Rattus norvegicus Celf1, CUGBP Elav-like family member 1

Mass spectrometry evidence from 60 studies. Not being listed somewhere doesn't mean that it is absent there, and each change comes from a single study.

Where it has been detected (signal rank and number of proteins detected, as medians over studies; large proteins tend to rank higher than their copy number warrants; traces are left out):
oligodendrocyte precursor cells — #670 of 3400 (1 study)
INS-1 832/13 cells — #900 of 3200 (1 study)
heart primordium — #1300 of 7200 (1 study)
bone marrow mesenchymal stromal cells — #1400 of 7300 (1 study)
ovary — #790 of 2400 (1 study)
primitive heart tube — #1400 of 7100 (1 study)
thymus — #1100 of 3800 (1 study)
R28 cells — #1100 of 4200 (1 study)
prostate — #1100 of 3900 (1 study)
cultured neuronal cells — #1600 of 6300 (1 study)
INS-1 cells — #1400 of 5000 (1 study)
hippocampus — #1700 of 6800 (4 studies, 1600 to 3300)
atrial cardiomyocytes — #1400 of 4400 (1 study)
cerebellum molecular layer — #1700 of 5100 (1 study)
spleen — #1200 of 2600 (1 study)
INS-1E cells — #1900 of 6300 (2 studies, 1700 to 2100)
cortical neurons — #1400 of 3300 (2 studies, 1100 to 1800)
heart ventricle — #1200 of 2100 (1 study)
testis — #1400 of 3000 (4 studies, 1300 to 2200)
lung — #1900 of 5100 (3 studies, 1500 to 2500)
frontal cortex — #1900 of 4800 (1 study)
astrocytes — #1700 of 3700 (1 study)
kidney — #2100 of 5100 (5 studies, 1500 to 4600)
cardiomyocytes — #2000 of 4700 (2 studies, 1800 to 2200)
NR8383 cells — #2300 of 6000 (1 study)
PC12 cells — #1900 of 3600 (1 study)
spinal cord — #2300 of 4900 (3 studies, 1700 to 3700)
submandibular gland — #2300 of 4700 (1 study)
skeletal muscle — #2000 of 3400 (1 study)
liver — #2000 of 3400 (7 studies, 1300 to 3300)
right ventricle — #2500 of 5300 (1 study)
brain — #2000 of 3200 (5 studies, 1400 to 2700)
right atrium — #2600 of 5700 (1 study)
neurointermediate lobe of pituitary — #3000 of 7400 (2 studies, 2000 to 4000)
left atrium — #2700 of 5600 (1 study)
heart left ventricle — #2200 of 3900 (1 study)
cerebellar white matter — #2600 of 4900 (1 study)
heart — #2600 of 4600 (5 studies, 860 to 4000)
lateral septum — #2400 of 3800 (1 study)
left ventricle — #2800 of 5400 (1 study)
medial prefrontal cortex — #2800 of 4500 (1 study)
kidney tubules — #3300 of 5900 (1 study)
spermatids — #2900 of 4200 (1 study)
trigeminal ganglion — #3300 of 4800 (1 study)

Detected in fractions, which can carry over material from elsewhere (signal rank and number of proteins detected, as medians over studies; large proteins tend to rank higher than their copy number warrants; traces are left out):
INS-1E cells, membranes — #1300 of 9300 (1 study)
INS-1E cells, nucleus — #1500 of 9300 (1 study)
liver, microsomes — #1600 of 5400 (1 study)

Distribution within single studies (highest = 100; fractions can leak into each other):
fractions of INS-1E cells: nucleus 100, membranes 71, whole 49, cytoplasm 10

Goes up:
7-day myotubes vs undifferentiated myoblasts [membrane-enriched fraction of rat L6 myoblast cell line differentiated into myotubes]: 1.5-fold (n=3)

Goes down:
spontaneously hypertensive vs Wistar Kyoto rats, both 30 weeks old [frontal cortex of 30-week-old rats]: 1.6-fold (n=4)

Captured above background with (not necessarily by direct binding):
UV crosslinked vs non-crosslinked, phenylephrine-treated cells [RNA-interactome-capture pull-downs from cultured neonatal rat cardiomyocytes]: 3.3-fold (n=2)

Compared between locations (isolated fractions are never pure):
cytoplasm vs total lysate [Rattus norvegicus INS-1E cells]: 6-fold lower (n=3)
nucleus vs total lysate [Rattus norvegicus INS-1E cells]: 1.9-fold higher (n=3)